== Sphingoid long-chain bases in human Huh7 cells fed iso-C17:0 versus heptadecanoate ==

Huh7 human hepatoma cells were given 100 µM of either straight-chain heptadecanoate (C17:0) or its branched isomer iso-C17:0 for 48 hours, and their sphingolipids were hydrolyzed to long-chain bases. Serine palmitoyltransferase can use C17 acyl-CoAs, which gives C19 bases with an odd carbon number.

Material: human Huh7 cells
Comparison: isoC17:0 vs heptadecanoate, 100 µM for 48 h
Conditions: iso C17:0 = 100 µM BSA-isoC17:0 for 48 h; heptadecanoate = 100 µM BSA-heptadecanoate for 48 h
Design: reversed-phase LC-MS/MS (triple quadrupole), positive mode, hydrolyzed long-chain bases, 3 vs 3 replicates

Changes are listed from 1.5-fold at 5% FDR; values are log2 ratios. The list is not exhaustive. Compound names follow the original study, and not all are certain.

Of 7 compounds tested, 1 was higher and none lower in “iso C17:0” than in “heptadecanoate”.

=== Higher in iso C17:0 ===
SPB 19:1	+0.8, 3/3 agree

The monounsaturated C19 base is somewhat higher with the branched form. Branched and straight C19 bases are counted together under one name.